== UBE2R2 – Ubiquitin conjugating enzyme E2 R2 in Sus scrofa ==

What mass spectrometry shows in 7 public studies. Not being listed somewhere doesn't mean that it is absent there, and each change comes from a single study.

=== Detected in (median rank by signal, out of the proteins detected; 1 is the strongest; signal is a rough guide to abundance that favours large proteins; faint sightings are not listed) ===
• fermented sausage (Sus scrofa with Lactococcus lactis) [rank 1100 of 1900 (1 study)]
• liver [rank 2400 of 5600 (1 study)]
• pancreatic ductal organoids [rank 3200 of 8300 (1 study)]
• pancreas [rank 2900 of 6500 (2 studies, 2400 to 3300)]
• endometrium [rank 3100 of 5100 (1 study)]
• longissimus dorsi muscle [rank 3400 of 5100 (1 study)]

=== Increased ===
• 6 months vs 0 months old, large-body Lijiang pigs, in longissimus dorsi muscle of large-body Lijiang pigs: 1.9-fold (n=3)
• 6 months vs 0 months old, small-body Lijiang pigs, in longissimus dorsi muscle of small-body Lijiang pigs: 2.8-fold (n=3)